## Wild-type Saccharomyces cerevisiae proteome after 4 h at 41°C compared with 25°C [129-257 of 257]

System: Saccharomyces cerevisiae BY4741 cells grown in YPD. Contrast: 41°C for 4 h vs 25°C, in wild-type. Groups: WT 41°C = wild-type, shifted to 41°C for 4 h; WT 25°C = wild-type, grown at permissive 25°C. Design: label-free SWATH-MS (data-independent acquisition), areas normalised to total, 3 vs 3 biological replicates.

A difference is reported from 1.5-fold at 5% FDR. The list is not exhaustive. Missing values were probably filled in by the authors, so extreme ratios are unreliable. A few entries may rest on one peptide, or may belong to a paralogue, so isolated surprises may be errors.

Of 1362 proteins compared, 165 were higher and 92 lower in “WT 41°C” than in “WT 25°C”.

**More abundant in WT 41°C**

| symbol | accession | protein name | factor |
| --- | --- | --- | --- |
| MTC1 | P47018 | Maintenance of telomere capping protein 1 | 2.5x |
| DAK1 | P54838 | Dihydroxyacetone kinase 1 | 2.5x |
| TPS2 | P31688 | Trehalose-phosphatase | 2.5x |
| FPR2 | P32472 | Peptidyl-prolyl cis-trans isomerase FPR2 | 2.5x |
| ATG42 | P38109 | Vacuolar serine-type carboxypeptidase ATG42 | 2.5x |
| YMR090W | Q04304 | UPF0659 protein YMR090W | 2.4x |
| FAA1 | P30624 | Long-chain-fatty-acid--CoA ligase 1 | 2.4x |
| GPP2 | P40106 | Glycerol-1-phosphate phosphohydrolase 2 | 2.4x |
| PHO8 | P11491 | Repressible alkaline phosphatase | 2.3x |
| PRM15 | Q03262 | Phosphoribomutase | 2.3x |
| WTM1 | Q12363 | Transcriptional modulator WTM1 | 2.3x |
| GPD1 | Q6J5J3 | Glycerol-3-phosphate dehydrogenase [NAD(+)] 1 | 2.3x |
| GPH1 | P06738 | Glycogen phosphorylase | 2.3x |
| POR1 | P04840 | Non-selective voltage-gated ion channel 1 | 2.3x |
| NSG2 | P53898 | Protein NSG2 | 2.3x |
| LSC2 | P53312 | Succinate--CoA ligase [ADP-forming] subunit beta, mitochondrial | 2.3x |
| ERO1 | Q03103 | Endoplasmic oxidoreductin-1 | 2.3x |
| YJR096W | P47137 | Uncharacterized oxidoreductase YJR096W | 2.3x |
| ENO1 | P00924 | Enolase 1 | 2.2x |
| SMT3 | Q12306 | Ubiquitin-like protein SMT3 | 2.2x |
| HSC82 | P15108 | ATP-dependent molecular chaperone HSC82 | 2.2x |
| DOP1 | Q03921 | Protein DOP1 | 2.2x |
| ADH3 | P07246 | Alcohol dehydrogenase 3, mitochondrial | 2.2x |
| PST2 | Q12335 | Protoplast secreted protein 2 | 2.2x |
| MIR1 | P23641 | Mitochondrial phosphate carrier protein | 2.1x |
| BNA6 | P43619 | Nicotinate-nucleotide pyrophosphorylase [carboxylating] | 2.1x |
| SDS24 | P38314 | Protein SDS24 | 2.1x |
| ERV29 | P53337 | ER-derived vesicles protein ERV29 | 2.1x |
| YIL108W | P40483 | Putative zinc metalloproteinase YIL108W | 2x |
| SSE1 | P32589 | Heat shock protein homolog SSE1 | 2x |
| YDC1 | Q02896 | Alkaline ceramidase YDC1 | 2x |
| PRB1 | P09232 | Cerevisin | 2x |
| FES1 | P38260 | Hsp70 nucleotide exchange factor FES1 | 2x |
| KAP95 | Q06142 | Importin subunit beta-1 | 2x |
| POM33 | Q12164 | Pore membrane protein of 33 kDa | 2x |
| SIS1 | P25294 | Protein SIS1 | 2x |
| LHS1 | P36016 | Heat shock protein 70 homolog LHS1 | 2x |
| PLB1 | P39105 | Lysophospholipase 1 | 1.9x |
| MXR1 | P40029 | Peptide methionine sulfoxide reductase | 1.9x |
| UBP15 | P50101 | Ubiquitin carboxyl-terminal hydrolase 15 | 1.9x |
| URA6 | P15700 | Uridylate kinase | 1.9x |
| CEX1 | Q12453 | Cytoplasmic export protein 1 | 1.9x |
| PET9 | P18239 | ADP,ATP carrier protein 2 | 1.9x |
| SIL1 | Q08199 | Nucleotide exchange factor SIL1 | 1.9x |
| DDR48 | P18899 | Stress protein DDR48 | 1.8x |
| FIS1 | P40515 | Mitochondrial fission 1 protein | 1.8x |
| VPS21 | P36017 | Vacuolar protein sorting-associated protein 21 | 1.8x |
| ALG12 | P53730 | Dol-P-Man:Man(7)GlcNAc(2)-PP-Dol alpha-1,6-mannosyltransferase | 1.8x |
| BNA1 | P47096 | 3-hydroxyanthranilate 3,4-dioxygenase | 1.8x |
| YET1 | P35723 | Endoplasmic reticulum transmembrane protein 1 | 1.8x |
| CDC28 | P00546 | Cyclin-dependent kinase 1 | 1.8x |
| COR1 | P07256 | Cytochrome b-c1 complex subunit 1, mitochondrial | 1.8x |
| ADE17 | P38009 | Bifunctional purine biosynthesis protein ADE17 | 1.8x |
| GCV3 | P39726 | Glycine cleavage system H protein, mitochondrial | 1.8x |
| NPL4 | P33755 | Nuclear protein localization protein 4 | 1.8x |
| GPT2 | P36148 | Glycerol-3-phosphate O-acyltransferase 2 | 1.8x |
| ERG3 | P32353 | Delta(7)-sterol 5(6)-desaturase ERG3 | 1.7x |
| YOP1 | Q12402 | Protein YOP1 | 1.7x |
| PDI1 | P17967 | Protein disulfide-isomerase | 1.7x |
| SMF3 | Q12078 | Iron transporter SMF3 | 1.7x |
| CIR2 | Q08822 | Probable electron transfer flavoprotein-ubiquinone oxidoreductase, mitochondrial | 1.7x |
| TOM1 | Q03280 | E3 ubiquitin-protein ligase TOM1 | 1.7x |
| ERG28 | P40030 | Ergosterol biosynthetic protein 28 | 1.7x |
| MDH1 | P17505 | Malate dehydrogenase, mitochondrial | 1.7x |
| PMT6 | P42934 | Dolichyl-phosphate-mannose--protein mannosyltransferase 6 | 1.7x |
| APE2 | P32454 | Aminopeptidase 2, mitochondrial | 1.7x |
| SWH1 | P35845 | Oxysterol-binding protein homolog 1 | 1.7x |
| SLC1 | P33333 | 1-acyl-sn-glycerol-3-phosphate acyltransferase | 1.6x |
| LAP3 | Q01532 | Cysteine proteinase 1, mitochondrial | 1.6x |
| AMD1 | P15274 | AMP deaminase | 1.6x |
| ERG25 | P53045 | C-4 methylsterol oxidase ERG25 | 1.6x |
| CRM1 | P30822 | Exportin-1 | 1.6x |
| SSD1 | P24276 | Protein SSD1 | 1.6x |
| RFS1 | P38234 | Protein RFS1 | 1.6x |
| SOD2 | P00447 | Superoxide dismutase [Mn], mitochondrial | 1.6x |
| HXK1 | P04806 | Hexokinase-1 | 1.6x |
| AIP1 | P46680 | Actin-interacting protein 1 | 1.6x |
| YET3 | Q07451 | Endoplasmic reticulum transmembrane protein 3 | 1.6x |
| YDJ1 | P25491 | Mitochondrial protein import protein MAS5 | 1.6x |
| SDH3 | P33421 | Succinate dehydrogenase [ubiquinone] cytochrome b subunit, mitochondrial | 1.6x |
| BCY1 | P07278 | cAMP-dependent protein kinase regulatory subunit | 1.6x |
| YIM1 | P28625 | Protein YIM1 | 1.6x |
| DPL1 | Q05567 | Sphingosine-1-phosphate lyase | 1.6x |
| QCR2 | P07257 | Cytochrome b-c1 complex subunit 2, mitochondrial | 1.6x |
| CMP2 | P14747 | Serine/threonine-protein phosphatase 2B catalytic subunit A2 | 1.6x |
| CPT1 | P17898 | Cholinephosphotransferase 1 | 1.6x |
| GFA1 | P14742 | Glutamine--fructose-6-phosphate aminotransferase [isomerizing] | 1.6x |
| YJL068C | P40363 | S-formylglutathione hydrolase | 1.5x |
| RET1 | P22276 | DNA-directed RNA polymerase III subunit RPC2 | 1.5x |
| SSC1 | P0CS90 | Import motor subunit, mitochondrial | 1.5x |
| ADE2 | P21264 | Phosphoribosylaminoimidazole carboxylase | 1.5x |
| MBF1 | O14467 | Multiprotein-bridging factor 1 | 1.5x |
| LAT1 | P12695 | Dihydrolipoyllysine-residue acetyltransferase component of pyruvate dehydrogenase complex, mitochondrial | 1.5x |
| PRC1 | P00729 | Carboxypeptidase Y | 1.5x |
| NFS1 | P25374 | Cysteine desulfurase, mitochondrial | 1.5x |
| NCE102 | Q12207 | Non-classical export protein 2 | 1.5x |
| KAP104 | P38217 | Importin subunit beta-2 | 1.5x |
| SDS23 | P53172 | Protein SDS23 | 1.5x |
| CAM1 | P29547 | Elongation factor 1-gamma 1 | 1.5x |
| ADE4 | P04046 | Amidophosphoribosyltransferase | 1.5x |
| CCP1 | P00431 | Cytochrome c peroxidase, mitochondrial | 1.5x |

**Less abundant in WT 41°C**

| gene | accession | protein | factor |
| --- | --- | --- | --- |
| SNQ2 | P32568 | Protein SNQ2 | 1.7x |
| TIF11 | P38912 | Eukaryotic translation initiation factor 1A | 1.7x |
| RPL13A | Q12690 | Large ribosomal subunit protein eL13A | 1.7x |
| MET22 | P32179 | 3'(2'),5'-bisphosphate nucleotidase | 1.7x |
| HPT1 | Q04178 | Hypoxanthine-guanine phosphoribosyltransferase | 1.7x |
| SDA1 | P53313 | Protein SDA1 | 1.7x |
| YER156C | P40093 | MYG1 protein YER156C | 1.6x |
| RPL33A | P05744 | Large ribosomal subunit protein eL33A | 1.6x |
| SRO9 | P25567 | RNA-binding protein SRO9 | 1.6x |
| RPS7B | P48164 | Small ribosomal subunit protein eS7B | 1.6x |
| RPL3 | P14126 | Large ribosomal subunit protein uL3 | 1.6x |
| NOP1 | P15646 | rRNA 2'-O-methyltransferase fibrillarin | 1.6x |
| RPP2A | P05319 | Large ribosomal subunit protein P2A | 1.6x |
| ESS1 | P22696 | Peptidyl-prolyl cis-trans isomerase ESS1 | 1.6x |
| CDC60 | P26637 | Leucine--tRNA ligase, cytoplasmic | 1.6x |
| TIF1 | P10081 | ATP-dependent RNA helicase eIF4A | 1.6x |
| RPS19B | P07281 | Small ribosomal subunit protein eS19B | 1.6x |
| SPE3 | Q12074 | Spermidine synthase SPE3 | 1.5x |
| XRN1 | P22147 | 5'-3' exoribonuclease 1 | 1.5x |
| RPL18B | P0CX50 | Large ribosomal subunit protein eL18B | 1.5x |
| MAP1 | Q01662 | Methionine aminopeptidase 1 | 1.5x |
| RPL6A | Q02326 | Large ribosomal subunit protein eL6A | 1.5x |
| SHB17 | P36136 | Sedoheptulose 1,7-bisphosphatase | 1.5x |
| RPS4B | P0CX36 | Small ribosomal subunit protein eS4B | 1.5x |
| LOC1 | P43586 | 60S ribosomal subunit assembly/export protein LOC1 | 1.5x |
| YEF3 | P16521 | Elongation factor 3A | 1.5x |
| RPL20B | P0CX24 | Large ribosomal subunit protein eL20B | 1.5x |
| RPS2 | P25443 | Small ribosomal subunit protein uS5 | 1.5x |